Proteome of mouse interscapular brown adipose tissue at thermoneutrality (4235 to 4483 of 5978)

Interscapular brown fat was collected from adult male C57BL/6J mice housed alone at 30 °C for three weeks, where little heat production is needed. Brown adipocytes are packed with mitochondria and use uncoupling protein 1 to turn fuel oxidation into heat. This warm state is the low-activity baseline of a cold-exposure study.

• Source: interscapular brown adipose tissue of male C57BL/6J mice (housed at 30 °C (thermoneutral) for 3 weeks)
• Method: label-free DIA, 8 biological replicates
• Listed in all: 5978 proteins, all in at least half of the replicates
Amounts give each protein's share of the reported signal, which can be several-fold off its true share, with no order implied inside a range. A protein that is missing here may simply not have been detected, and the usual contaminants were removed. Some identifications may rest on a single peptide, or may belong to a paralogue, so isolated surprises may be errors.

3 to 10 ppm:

• Aasdhppt
• Abcc4
• Adam17
• Ahsa2
• Akap7
• Akr1c13
• Aldob
• Amph
• Ank3
• Ankrd2
• Aqr
• Arhgap25
• Arhgap29
• Armc6
• Asf1a
• Atg16l1
• Atrx
• Bax
• Caap1
• Ccdc134
• Ccdc9
• Ccdc91
• Ccz1
• Cd248
• Cd55
• Cdc34
• Cdc37l1
• Cert1
• Chil3
• Chst2
• Ciao3
• Clcc1
• Cmtr1
• Cnot9
• Cpsf2
• Crbn
• Csnk1d
• Cth
• Ctnnbip1
• Cttnbp2nl
• Cuedc2
• Cux1
• Cyp4v2
• Daam1
• Ddx51
• Dgat2
• Dhx32
• Dnajc2
• Dock8/Dock7/Dock6
• Dohh
• Dpf2
• Ebf3
• Eif2b1
• Eif2s3y
• Elp1
• Enpp3
• Epb41l5
• Erlec1
• Fam107b
• Fam241b
• Fam50a
• Fas
• Fastkd2
• Fbln2
• Fbxl20
• Fcgr2
• Fen1
• Fez2
• Fggy
• Fhip2a
• Fkbp11
• Galt
• Gbp6
• Get4
• Gkap1
• Gpat4
• Grk2
• Gsdmd
• Gtf2b
• Gtf2f1
• Gtpbp4
• Gulp1
• Heatr3
• Hgh1
• Higd1a
• Hikeshi
• Hip1
• Ifi205a
• Ifi211/Ifi204
• Ifrd2
• Ift22
• Ikbip
• Inip
• Ipo4
• Ipo9
• Irgq
• Itsn2
• Jpt2
• Lipt2
• Lnpk
• Lpgat1
• Lrrfip1
• Lyar
• Man2b2
• Map1a
• Map2k4
• Map4k4/Mink1
• Mapk8ip3
• Mark2
• Mark3
• Mbnl1
• Mcrip1
• Med30
• Mertk
• Mfap1a/Mfap1b
• Micall1
• Mink1
• Minpp1
• Mlf2
• Mlst8
• Mocs1
• Mon2
• Mprip
• Mpzl2
• Mrfap1
• Mrpl20
• Mtfmt
• Mtmr2
• Mttp
• Mvk
• Naa20
• Natd1
• Nckipsd
• Ncoa7
• Ndufa4l2
• Nfkb1
• Noa1
• Nrm
• Nubp1
• Nufip2
• Nup133
• Nup160
• Nup43
• Oard1
• Odr4
• Oga
• Os9
• Osmr
• P01664 (Ig kappa chain V-III region CBPC 101)
• Parn
• Pcm1
• Pdrg1
• Perm1
• Pggt1b
• Pgs1
• Phax
• Phc3/Phc2
• Phkg2
• Pid1
• Pla2g12a
• Pld3
• Pltp
• Plxna1/Plxna4
• Polr2j
• Pomp
• Ppil3
• Ppp2r5c
• Ppp6r2
• Procr
• Prpf3
• Pten
• Ptges
• Ptpn1
• Ptpn12
• Pttg1ip
• Q8C3W1 (Uncharacterized protein C1orf198 homolog)
• Rab11fip5
• Rab4a/Rab4b
• Rela
• Relch
• Rgs2
• Rin3
• Rnf34
• Rnf40
• Rpl39
• Ryr1
• Sat2
• Sbf1
• Scamp2
• Selenoh
• Selenot
• Sf3b5
• Sh3pxd2a
• Shoc2
• Sirpa
• Slc16a10
• Slc20a2
• Slc25a17
• Slc2a1
• Slc39a7
• Slc43a1
• Smarcd2
• Smim12
• Smpd1
• Sncb
• Spast
• Spcs3
• Srrm1
• Stag1
• Stat3
• Stk25
• Stxbp2
• Sumo3
• Svil
• Sympk
• Syn2
• Tax1bp1
• Tbl1xr1/Tbl1x
• Thnsl2
• Tmtc3
• Tnrc6b
• Tprg1l
• Trabd
• Tradd
• Trappc9
• Triap1
• Tsc22d2
• Tssc4
• Txndc15
• Ube3c
• Unc45a
• Unk
• Usp19
• Usp46
• Usp8
• Vcam1
• Vcpip1
• Vps16
• Vps33b
• Vps35l
• Wdr13
• Wdr44
• Wdr5
• Wdr73
• Wdr81
• Wtip/Limd1
• Xpo7
• Ylpm1
• Zdhhc5